Asparaginyl-Valine

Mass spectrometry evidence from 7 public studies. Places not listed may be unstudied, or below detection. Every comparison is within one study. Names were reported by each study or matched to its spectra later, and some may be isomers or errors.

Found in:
feces (Homo sapiens)  2 studies
cultured cells (Eggerthella lenta)  1 study
cultured cells (Fusobacterium nucleatum)  1 study
jejunum lumen (Homo sapiens)  1 study
intestinal lumen (Homo sapiens)  1 study
stool (Homo sapiens)  1 study
cecal contents (Mus musculus)  1 study
cecal contents (Mus musculus with Eggerthella lenta)  1 study
large intestine contents (Mus musculus)  1 study
large intestine contents (Mus musculus with Eggerthella lenta)  1 study
small intestine contents (Mus musculus)  1 study
small intestine contents (Mus musculus with Eggerthella lenta)  1 study
feces (microbial community with Homo sapiens)  1 study

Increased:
age 24 months vs birth — feces of infants and young children — 2.3-fold (n=40)